Title: Putative DNA repair helicase RadD (radD), Escherichia coli

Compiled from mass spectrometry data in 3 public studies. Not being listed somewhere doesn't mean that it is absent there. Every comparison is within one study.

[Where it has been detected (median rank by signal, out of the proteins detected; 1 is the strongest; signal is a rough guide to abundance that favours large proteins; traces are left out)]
cultured cells | no. 1500 of 2500 (1 study)
cultured cells (Escherichia coli with Escherichia virus T7) | no. 1600 of 2700 (1 study)

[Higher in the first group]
nitroxoline-resistant mutant M7 vs wild type [Escherichia coli ATCC 25922 grown to early stationary phase in Mueller-Hinton broth]: 1.7× (n=4)